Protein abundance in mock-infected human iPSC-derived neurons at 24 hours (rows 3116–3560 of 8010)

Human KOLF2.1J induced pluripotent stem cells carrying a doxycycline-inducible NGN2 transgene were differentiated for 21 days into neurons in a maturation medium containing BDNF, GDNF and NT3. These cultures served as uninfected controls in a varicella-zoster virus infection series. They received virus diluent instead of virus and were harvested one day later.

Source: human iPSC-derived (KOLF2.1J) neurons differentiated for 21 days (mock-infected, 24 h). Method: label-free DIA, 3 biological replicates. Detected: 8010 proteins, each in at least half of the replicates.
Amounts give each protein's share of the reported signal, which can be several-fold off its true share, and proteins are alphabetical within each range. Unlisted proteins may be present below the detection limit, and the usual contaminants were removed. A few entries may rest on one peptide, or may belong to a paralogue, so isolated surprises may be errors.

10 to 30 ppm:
gene name	protein name
ABCD1	ATP-binding cassette sub-family D member 1
ABCF3	ATP-binding cassette sub-family F member 3
ABHD11	sn-1-specific diacylglycerol lipase ABHD11
ABRAXAS2	BRISC complex subunit Abraxas 2
ACOX1	Peroxisomal acyl-coenzyme A oxidase 1
ACSL6	Long-chain-fatty-acid--CoA ligase 6
ACTN2	Alpha-actinin-2
ACVR2A/ACVR2B	Activin receptor type-2A
AGO1	Protein argonaute-1
AGPAT5	1-acyl-sn-glycerol-3-phosphate acyltransferase epsilon
AKT3	RAC-gamma serine/threonine-protein kinase
ALG5	Dolichyl-phosphate beta-glucosyltransferase
ALS2	Alsin
AMFR	E3 ubiquitin-protein ligase AMFR
ANKRD50	Ankyrin repeat domain-containing protein 50
ANP32E	Acidic leucine-rich nuclear phosphoprotein 32 family member E
APIP	Methylthioribulose-1-phosphate dehydratase
ARFGEF2	Brefeldin A-inhibited guanine nucleotide-exchange protein 2
ARHGAP12	Rho GTPase-activating protein 12
ARHGAP32	Rho GTPase-activating protein 32
ARHGAP39	Rho GTPase-activating protein 39
ARHGEF18	Rho guanine nucleotide exchange factor 18
ARID1A	AT-rich interactive domain-containing protein 1A
ARID1B	AT-rich interactive domain-containing protein 1B
ARIH1	E3 ubiquitin-protein ligase ARIH1
ARL10	ADP-ribosylation factor-like protein 10
ARMH3	Armadillo-like helical domain-containing protein 3
ARPC1B	Actin-related protein 2/3 complex subunit 1B
ASH2L	Set1/Ash2 histone methyltransferase complex subunit ASH2
ASTN1	Astrotactin-1
ATG2B	Autophagy-related protein 2 homolog B
ATOX1	Copper transport protein ATOX1
ATP2B3	Plasma membrane calcium-transporting ATPase 3
ATP6AP2	Renin receptor
ATP6V1F	V-type proton ATPase subunit F
ATRX	Transcriptional regulator ATRX
AVL9	Late secretory pathway protein AVL9 homolog
B4GAT1	Beta-1,4-glucuronyltransferase 1
BDH1	D-beta-hydroxybutyrate dehydrogenase, mitochondrial
BDNF	Neurotrophic factor BDNF precursor form
BRCC3	Lys-63-specific deubiquitinase BRCC36
BRD3	Bromodomain-containing protein 3
BRD4	Bromodomain-containing protein 4
BTBD17	BTB/POZ domain-containing protein 17
C4BPA	C4b-binding protein alpha chain
CACNA1E	Voltage-dependent R-type calcium channel subunit alpha-1E
CAND2	Cullin-associated NEDD8-dissociated protein 2
CCDC43	Coiled-coil domain-containing protein 43
CCDC51	Mitochondrial potassium channel
CCDC92	Coiled-coil domain-containing protein 92
CDC16	Cell division cycle protein 16 homolog
CDH13	Cadherin-13
CDKN2AIP	CDKN2A-interacting protein
CELF5	CUGBP Elav-like family member 5
CERS4	Ceramide synthase 4
CERT1	Ceramide transfer protein
CETN2	Centrin-2
CHD8	Chromodomain-helicase-DNA-binding protein 8
CHGA	Chromogranin-A
CHURC1	Protein Churchill
CLCN4	H(+)/Cl(-) exchange transporter 4
CLDND1	Claudin domain-containing protein 1
CLIP1	CAP-Gly domain-containing linker protein 1
CLSTN3	Calsyntenin-3
CLVS1	Clavesin-1
CNOT2	CCR4-NOT transcription complex subunit 2
CNR1	Cannabinoid receptor 1
COG2	Conserved oligomeric Golgi complex subunit 2
COL6A1	Collagen alpha-1(VI) chain
COLGALT1	Procollagen galactosyltransferase 1
CPT1C	Palmitoyl thioesterase CPT1C
CRYZL1	Quinone oxidoreductase-like protein 1
CSNK1G1	Casein kinase I isoform gamma-1
CSTF1	Cleavage stimulation factor subunit 1
CTR9	RNA polymerase-associated protein CTR9 homolog
CTSA	Lysosomal protective protein
CTTNBP2NL	CTTNBP2 N-terminal-like protein
CYFIP1	Cytoplasmic FMR1-interacting protein 1
DHX29	ATP-dependent RNA helicase DHX29
DHX57	Putative ATP-dependent RNA helicase DHX57
DMXL1	DmX-like protein 1
DNAJC10	DnaJ homolog subfamily C member 10
DNAJC9	DnaJ homolog subfamily C member 9
DOCK4	Dedicator of cytokinesis protein 4
DPCD	Protein DPCD
DPF2/DPF1/KAT6B/…	Zinc finger protein ubi-d4
DPH5	Diphthine methyl ester synthase
DPP9	Dipeptidyl peptidase 9
DR1	Protein Dr1
DTNA	Dystrobrevin alpha
DUSP12	Dual specificity protein phosphatase 12
EARS2	Nondiscriminating glutamyl-tRNA synthetase EARS2, mitochondrial
ECEL1	Endothelin-converting enzyme-like 1
ECHDC1	Ethylmalonyl-CoA decarboxylase
EGLN1	Egl nine homolog 1
EHBP1	EH domain-binding protein 1
EIPR1	EARP and GARP complex-interacting protein 1
ELAPOR2	Endosome/lysosome-associated apoptosis and autophagy regulator family member 2
ELP3	Elongator complex protein 3
EMC4	ER membrane protein complex subunit 4
EMC6	ER membrane protein complex subunit 6
EMC8	ER membrane protein complex subunit 8
EPHA6/EPHA5/EPHA3	Ephrin type-A receptor 6
ERC2	ERC protein 2
ERLEC1	Endoplasmic reticulum lectin 1
ESYT2	Extended synaptotagmin-2
ETFDH	Electron transfer flavoprotein-ubiquinone oxidoreductase, mitochondrial
EVI5L	EVI5-like protein
EXOSC10	Exosome complex component 10
FBXL15	F-box/LRR-repeat protein 15
FBXL18	F-box/LRR-repeat protein 18
FBXO7	F-box only protein 7
FERRY3	Ferry endosomal RAB5 effector complex subunit 3
FHIP2A	FHF complex subunit HOOK interacting protein 2A
FITM2	Acyl-coenzyme A diphosphatase FITM2
FKBP7	Peptidyl-prolyl cis-trans isomerase FKBP7
FMC1	Protein FMC1 homolog
FMN2	Formin-2
FOXRED1	FAD-dependent oxidoreductase domain-containing protein 1
FRG1	Protein FRG1
FRMD4A	FERM domain-containing protein 4A
GAK	Cyclin-G-associated kinase
GALC	Galactocerebrosidase
GALNT16	Polypeptide N-acetylgalactosaminyltransferase 16
GAN	Gigaxonin
GATM	Glycine amidinotransferase, mitochondrial
GBA2	Non-lysosomal glucosylceramidase
GBF1	Golgi-specific brefeldin A-resistance guanine nucleotide exchange factor 1
GDE1	Glycerophosphodiester phosphodiesterase 1
GEMIN5	Gem-associated protein 5
GFOD2	Glucose-fructose oxidoreductase domain-containing protein 2
GIPC1/GIPC3	PDZ domain-containing protein GIPC1
GLA	Alpha-galactosidase A
GLCCI1	Glucocorticoid-induced transcript 1 protein
GLDC	Glycine dehydrogenase (decarboxylating), mitochondrial
GLYR1	Cytokine-like nuclear factor N-PAC
GNB5	Guanine nucleotide-binding protein subunit beta-5
GNE	Bifunctional UDP-N-acetylglucosamine 2-epimerase/N-acetylmannosamine kinase
GOLGA7B	Golgin subfamily A member 7B
GPC6	Glypican-6
GPM6B	Neuronal membrane glycoprotein M6-b
GPRIN3	G protein-regulated inducer of neurite outgrowth 3
GRAMD1A	Protein Aster-A
GTF3C1	General transcription factor 3C polypeptide 1
GTPBP4	GTP-binding protein 4
GUCY1B1	Guanylate cyclase soluble subunit beta-1
GYG1	Glycogenin-1
HAX1	HCLS1-associated protein X-1
HECTD3	E3 ubiquitin-protein ligase HECTD3
HERC1	Probable E3 ubiquitin-protein ligase HERC1
HEXB	Beta-hexosaminidase subunit beta
HIKESHI	Protein Hikeshi
HLCS	Biotin--protein ligase
HSPA14	Heat shock 70 kDa protein 14
IDE	Insulin-degrading enzyme
IDS	Iduronate 2-sulfatase
IGSF8	Immunoglobulin superfamily member 8
ILK	Scaffold protein ILK
ILKAP	Integrin-linked kinase-associated serine/threonine phosphatase 2C
INPP5A	Inositol polyphosphate-5-phosphatase A
ISCA1	Iron-sulfur cluster assembly 1 homolog, mitochondrial
ITGA3	Integrin alpha-3
JMJD6	Bifunctional arginine demethylase and lysyl-hydroxylase JMJD6
JMJD7	Bifunctional peptidase and (3S)-lysyl hydroxylase JMJD7
KDELR2	ER lumen protein-retaining receptor 2
KGD4	Alpha-ketoglutarate dehydrogenase component 4
KHDRBS3	KH domain-containing, RNA-binding, signal transduction-associated protein 3
KIF1B	Kinesin-like protein KIF1B
KIFBP	KIF-binding protein
KLHL9/KLHL13	Kelch-like protein 9
LACTB	Serine beta-lactamase-like protein LACTB, mitochondrial
LEMD2	LEM domain-containing protein 2
LGMN	Legumain
LIPA	Lysosomal acid lipase/cholesteryl ester hydrolase
LMF1	Lipase maturation factor 1
LMNA	Prelamin-A/C
LMTK3	Serine/threonine-protein kinase LMTK3
LNPEP	Leucyl-cystinyl aminopeptidase
LONRF2	LON peptidase N-terminal domain and RING finger protein 2
LPGAT1	Acyl-CoA:lysophosphatidylglycerol acyltransferase 1
LRCH2	Leucine-rich repeat and calponin homology domain-containing protein 2
LRRC4	Leucine-rich repeat-containing protein 4
LSM1	U6 snRNA-associated Sm-like protein LSm1
LYRM7	Complex III assembly factor LYRM7
LZTS1	Leucine zipper putative tumor suppressor 1
M6PR	Cation-dependent mannose-6-phosphate receptor
MACROD2	ADP-ribose glycohydrolase MACROD2
MAGED4	Melanoma-associated antigen D4
MAGI2	Membrane-associated guanylate kinase, WW and PDZ domain-containing protein 2
MAL2	Protein MAL2
MAP2K7	Dual specificity mitogen-activated protein kinase kinase 7
MAP3K12	Mitogen-activated protein kinase kinase kinase 12
MAPK15	Mitogen-activated protein kinase 15
MCCC1	Methylcrotonoyl-CoA carboxylase subunit alpha, mitochondrial
MCM5	DNA replication licensing factor MCM5
MEMO1	Protein MEMO1
METTL13	eEF1A lysine and N-terminal methyltransferase
METTL3	N(6)-adenosine-methyltransferase catalytic subunit METTL3
MGST1	Microsomal glutathione S-transferase 1
MICOS13	MICOS complex subunit MIC13
MOB2	MOB kinase activator 2
MOB3A	MOB kinase activator 3A
MON2	Protein MON2 homolog
MPC1	Mitochondrial pyruvate carrier 1
MPI	Mannose-6-phosphate isomerase
MPPED2	Metallophosphoesterase MPPED2
MRPL10	Large ribosomal subunit protein uL10m
MRPL14	Large ribosomal subunit protein uL14m
MRPL2	Large ribosomal subunit protein uL2m
MRPL20	Large ribosomal subunit protein bL20m
MRPL23	Large ribosomal subunit protein uL23m
MRPL28	Large ribosomal subunit protein bL28m
MRPS18A	Large ribosomal subunit protein mL66
MRPS21	Small ribosomal subunit protein bS21m
MRPS6	Small ribosomal subunit protein bS6m
MRTFA	Myocardin-related transcription factor A
MSRB2	Methionine-R-sulfoxide reductase B2, mitochondrial
MT-ND3	NADH-ubiquinone oxidoreductase chain 3
MTA2	Metastasis-associated protein MTA2
MTOR	Serine/threonine-protein kinase mTOR
MYBBP1A	Myb-binding protein 1A
MYCBP2	E3 ubiquitin-protein ligase MYCBP2
MYO6	Unconventional myosin-VI
NAA30	N-alpha-acetyltransferase 30
NADK2	NAD kinase 2, mitochondrial
NCBP3	Nuclear cap-binding protein subunit 3
NCSTN	Nicastrin
NDN	Necdin
NDUFB11	NADH dehydrogenase [ubiquinone] 1 beta subcomplex subunit 11, mitochondrial
NDUFS6	NADH dehydrogenase [ubiquinone] iron-sulfur protein 6, mitochondrial
NEB/NEBL	Nebulin
NELFE	Negative elongation factor E
NFS1	Cysteine desulfurase
NGLY1	Peptide-N(4)-(N-acetyl-beta-glucosaminyl)asparagine amidase
NHEJ1	Non-homologous end-joining factor 1
NIBAN2	Protein Niban 2
NME2P1	Putative nucleoside diphosphate kinase
NOL9	Polynucleotide 5'-hydroxyl-kinase NOL9
NOSIP	Nitric oxide synthase-interacting protein
NRBP2	Nuclear receptor-binding protein 2
NT5C3A	Cytosolic 5'-nucleotidase 3A
NTRK3/NTRK2	NT-3 growth factor receptor
NUBPL	Iron-sulfur cluster transfer protein NUBPL
NUDT19	Acyl-coenzyme A diphosphatase NUDT19
NUFIP2	FMR1-interacting protein NUFIP2
NUP107	Nuclear pore complex protein Nup107
NUP133	Nuclear pore complex protein Nup133
NUP43	Nucleoporin Nup43
NUP50	Nuclear pore complex protein Nup50
NUP54	Nucleoporin p54
NUP88	Nuclear pore complex protein Nup88
NUP98	Nuclear pore complex protein Nup98-Nup96
OGDHL	2-oxoglutarate dehydrogenase-like, mitochondrial
OPCML	Opioid-binding protein/cell adhesion molecule
OSBPL1A	Oxysterol-binding protein-related protein 1
OSBPL5	Oxysterol-binding protein-related protein 5
OTULIN	Ubiquitin thioesterase otulin
PAM	Peptidyl-glycine alpha-amidating monooxygenase
PANK1	Pantothenate kinase 1
PCDH10	Protocadherin-10
PCDHA2/PCDHA5	Protocadherin alpha-2
PCLO	Protein piccolo
PDCL	Phosducin-like protein
PDCL3	Phosducin-like protein 3
PDE4DIP	Myomegalin
PDZRN3	E3 ubiquitin-protein ligase PDZRN3
PHF14	PHD finger protein 14
PHF6	PHD finger protein 6
PIAS4	E3 SUMO-protein ligase PIAS4
PIGT	GPI-anchor transamidase component PIGT
PIK3CA	Phosphatidylinositol 4,5-bisphosphate 3-kinase catalytic subunit alpha isoform
PIP4P1	Type 1 phosphatidylinositol 4,5-bisphosphate 4-phosphatase
PLCB3	1-phosphatidylinositol 4,5-bisphosphate phosphodiesterase beta-3
PLCB4	1-phosphatidylinositol 4,5-bisphosphate phosphodiesterase beta-4
PLRG1	Pleiotropic regulator 1
PMM1	Phosphomannomutase 1
PMM2	Phosphomannomutase 2
PNPLA6	Patatin-like phospholipase domain-containing protein 6
PODXL2	Podocalyxin-like protein 2
POFUT1	GDP-fucose protein O-fucosyltransferase 1
POLB	DNA polymerase beta
POLR2A	DNA-directed RNA polymerase II subunit RPB1
POLR2B	DNA-directed RNA polymerase II subunit RPB2
POLR2E	DNA-directed RNA polymerases I, II, and III subunit RPABC1
POLR2H	DNA-directed RNA polymerases I, II, and III subunit RPABC3
PPFIA1	Liprin-alpha-1
PPIL4	Peptidyl-prolyl cis-trans isomerase-like 4
PPP1R1A	Protein phosphatase 1 regulatory subunit 1A
PPP1R8	Nuclear inhibitor of protein phosphatase 1
PPP1R9A	Neurabin-1
PPP4C	Serine/threonine-protein phosphatase 4 catalytic subunit
PPT2	Lysosomal thioesterase PPT2
PPTC7	Protein phosphatase PTC7 homolog
PRPF3	U4/U6 small nuclear ribonucleoprotein Prp3
PRPF38B	Pre-mRNA-splicing factor 38B
PRPF4	U4/U6 small nuclear ribonucleoprotein Prp4
PRRC1	Protein PRRC1
PSMD9	26S proteasome non-ATPase regulatory subunit 9
PSME4	Proteasome activator complex subunit 4
PTDSS2	Phosphatidylserine synthase 2
PTN	Pleiotrophin
PTPN12	Tyrosine-protein phosphatase non-receptor type 12
PTPRA	Receptor-type tyrosine-protein phosphatase alpha
PTPRD	Receptor-type tyrosine-protein phosphatase delta
PTPRG	Receptor-type tyrosine-protein phosphatase gamma
PTPRO	Receptor-type tyrosine-protein phosphatase O
QTRT2	Queuine tRNA-ribosyltransferase accessory subunit 2
RAB24	Ras-related protein Rab-24
RAF1	RAF proto-oncogene serine/threonine-protein kinase
RANBP3	Ran-binding protein 3
RASGRP2	RAS guanyl-releasing protein 2
RB1CC1	RB1-inducible coiled-coil protein 1
RBBP7	Histone-binding protein RBBP7
RBM5	RNA-binding protein 5
RBM6	RNA-binding protein 6
RBMXL1	RNA binding motif protein, X-linked-like-1
RDH13	Retinol dehydrogenase 13
RDH14	Retinol dehydrogenase 14
RETREG2	Reticulophagy regulator 2
RGMA	Repulsive guidance molecule A
RGS12	Regulator of G-protein signaling 12
RNF157/MGRN1	E3 ubiquitin ligase RNF157
RNF2	E3 ubiquitin-protein ligase RING2
RNF25	E3 ubiquitin-protein ligase RNF25
RNGTT	mRNA-capping enzyme
ROMO1	Reactive oxygen species modulator 1
RPA1	Replication protein A 70 kDa DNA-binding subunit
RPAP3	RNA polymerase II-associated protein 3
RPF2	Ribosome production factor 2 homolog
RPRD2	Regulation of nuclear pre-mRNA domain-containing protein 2
RPTOR	Regulatory-associated protein of mTOR
RRP12	RRP12-like protein
RTL8B/RTL8A/RTL8C	Retrotransposon Gag-like protein 8B
RUFY1	RUN and FYVE domain-containing protein 1
SART1	U4/U6.U5 tri-snRNP-associated protein 1
SCAI	Protein SCAI
SCAPER	S phase cyclin A-associated protein in the endoplasmic reticulum
SDHC	Succinate dehydrogenase cytochrome b560 subunit, mitochondrial
SEC16A	Protein transport protein Sec16A
SEC61G	Protein transport protein Sec61 subunit gamma
SELENOI	Ethanolaminephosphotransferase 1
SERINC3	Serine incorporator 3
SGPL1	Sphingosine-1-phosphate lyase 1
SH2B1	SH2B adapter protein 1
SH3BP4	SH3 domain-binding protein 4
SH3GL2	Endophilin-A1
SHC3	SHC-transforming protein 3
SIGMAR1	Sigma non-opioid intracellular receptor 1
SIPA1L2	Signal-induced proliferation-associated 1-like protein 2
SIRT3	NAD-dependent protein deacetylase sirtuin-3, mitochondrial
SKIC3	Superkiller complex protein 3
SLAIN2	SLAIN motif-containing protein 2
SLC12A6	Solute carrier family 12 member 6
SLC12A7	Solute carrier family 12 member 7
SLC23A2	Solute carrier family 23 member 2
SLC25A14	Brain mitochondrial carrier protein 1
SLC25A23	Mitochondrial adenyl nucleotide antiporter SLC25A23
SLC30A1	Proton-coupled zinc antiporter SLC30A1
SLC35A4	SLC35A4 upstream open reading frame protein
SLC35B4	Nucleotide sugar transporter SLC35B4
SLC39A6	Zinc transporter ZIP6
SLTM	SAFB-like transcription modulator
SMARCD3	SWI/SNF-related matrix-associated actin-dependent regulator of chromatin subfamily D member 3
SMARCE1	SWI/SNF-related matrix-associated actin-dependent regulator of chromatin subfamily E member 1
SMC1A	Structural maintenance of chromosomes protein 1A
SMCHD1	Structural maintenance of chromosomes flexible hinge domain-containing protein 1
SMG8	Nonsense-mediated mRNA decay factor SMG8
SMNDC1	Survival of motor neuron-related-splicing factor 30
SMPD3	Sphingomyelin phosphodiesterase 3
SMYD5	Protein-lysine N-trimethyltransferase SMYD5
SNCB	Beta-synuclein
SNF8	Vacuolar-sorting protein SNF8
SNX15	Sorting nexin-15
SOS2/SOS1	Son of sevenless homolog 2
SPG21	Maspardin
SRPK1	SRSF protein kinase 1
SRRM1	Serine/arginine repetitive matrix protein 1
STK38	Serine/threonine-protein kinase 38
STX5	Syntaxin-5
SUMF2	Inactive C-alpha-formylglycine-generating enzyme 2
SUSD2	Sushi domain-containing protein 2
SYT3	Synaptotagmin-3
TAMM41	Phosphatidate cytidylyltransferase, mitochondrial
TARS2	Threonine--tRNA ligase, mitochondrial
TBC1D7	TBC1 domain family member 7
TBPL1	TATA box-binding protein-like 1
TECPR1	Tectonin beta-propeller repeat-containing protein 1
TECTA	Alpha-tectorin
TENM2	Teneurin-2
TFB1M	Dimethyladenosine transferase 1, mitochondrial
TGFBRAP1	Transforming growth factor-beta receptor-associated protein 1
THOP1	Thimet oligopeptidase
THUMPD3	tRNA (guanine(6)-N(2))-methyltransferase THUMP3
TIGAR	Fructose-2,6-bisphosphatase TIGAR
TMEM128	Transmembrane protein 128
TMEM178B	Transmembrane protein 178B
TMEM184C	Transmembrane protein 184C
TMEM198	Transmembrane protein 198
TMEM201	Transmembrane protein 201
TMEM245	Transmembrane protein 245
TMEM87A	Transmembrane protein 87A
TPRG1L	Tumor protein p63-regulated gene 1-like protein
TRAPPC12	Trafficking protein particle complex subunit 12
TRIR	Telomerase RNA component interacting RNase
TRMT112	Multifunctional methyltransferase subunit TRM112-like protein
TRUB1	Pseudouridylate synthase TRUB1
TSC1	Hamartin
TSC22D2	TSC22 domain family protein 2
TTC28	Tetratricopeptide repeat protein 28
TTC7B	Tetratricopeptide repeat protein 7B
TTL	Tubulin--tyrosine ligase
TUBGCP3	Gamma-tubulin complex component 3
TXNDC12	Thioredoxin domain-containing protein 12
UBE2D2	Ubiquitin-conjugating enzyme E2 D2
UBE2R2/CDC34	Ubiquitin-conjugating enzyme E2 R2
UBE4A	Ubiquitin conjugation factor E4 A
UBQLN4	Ubiquilin-4
UBXN7	UBX domain-containing protein 7
UFL1	E3 UFM1-protein ligase 1
UNC119	Protein unc-119 homolog A
UNG	Uracil-DNA glycosylase
UPF3B	Regulator of nonsense transcripts 3B
USP4	Ubiquitin carboxyl-terminal hydrolase 4
USP8	Ubiquitin carboxyl-terminal hydrolase 8
VAV2	Guanine nucleotide exchange factor VAV2
VEZT	Vezatin
VMP1	Vacuole membrane protein 1
VPS28	Vacuolar protein sorting-associated protein 28 homolog
VPS39	Vam6/Vps39-like protein
VPS41	Vacuolar protein sorting-associated protein 41 homolog
WASH2P/WASH3P/WASHC1	WAS protein family homolog 2
WASH6P/WASH4P/WASH2P/…	WAS protein family homolog 6
WASHC2A/WASHC2C	WASH complex subunit 2A
WDR41	WD repeat-containing protein 41
WDR45	WD repeat domain phosphoinositide-interacting protein 4
WDR6	tRNA (34-2'-O)-methyltransferase regulator WDR6
WNK3	Serine/threonine-protein kinase WNK3
XXYLT1	Xyloside xylosyltransferase 1
YTHDC1	YTH domain-containing protein 1
ZC3H7B	Zinc finger CCCH domain-containing protein 7B
ZC3HC1	Zinc finger C3HC-type protein 1
ZNF579	Zinc finger protein 579
ZW10	Centromere/kinetochore protein zw10 homolog
ZYX	Zyxin
ZZEF1	Zinc finger ZZ-type and EF-hand domain-containing protein 1